## Coproporphyrin III

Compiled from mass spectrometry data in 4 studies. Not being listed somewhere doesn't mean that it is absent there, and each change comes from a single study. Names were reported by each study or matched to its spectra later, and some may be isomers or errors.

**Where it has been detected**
- feces (Homo sapiens)  1 study
- urine (Homo sapiens)  1 study
- cecal contents (Mus musculus with Bacteroides thetaiotaomicron)  1 study
- cecal contents (Mus musculus with Clostridium sporogenes)  1 study
- cecal contents (Mus musculus with Citrobacter portucalensis)  1 study
- feces (Mus musculus with Bacteroides thetaiotaomicron)  1 study
- feces (Mus musculus with Clostridium sporogenes)  1 study
- feces (Mus musculus with Citrobacter portucalensis)  1 study
- cecal contents (Mus musculus)  1 study
- cecal contents (Mus musculus with Eggerthella lenta)  1 study
- large intestine contents (Mus musculus)  1 study
- large intestine contents (Mus musculus with Eggerthella lenta)  1 study
- small intestine contents (Mus musculus)  1 study
- small intestine contents (Mus musculus with Eggerthella lenta)  1 study

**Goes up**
- Bacteroides thetaiotaomicron mono-colonization vs germ-free [cecal contents of adult male Swiss Webster mice]: 1.7× (n=4)
- Clostridium sporogenes mono-colonization vs germ-free [cecal contents of adult male Swiss Webster mice]: 1.9× (n=4)
- Bacteroides thetaiotaomicron mono-colonization vs germ-free [feces of adult male Swiss Webster mice]: 2.2× (n=4)
- Clostridium sporogenes mono-colonization vs germ-free [feces of adult male Swiss Webster mice]: 3.8× (n=4)
- Citrobacter portucalensis mono-colonization vs germ-free [feces of adult male Swiss Webster mice]: 2.6× (n=8)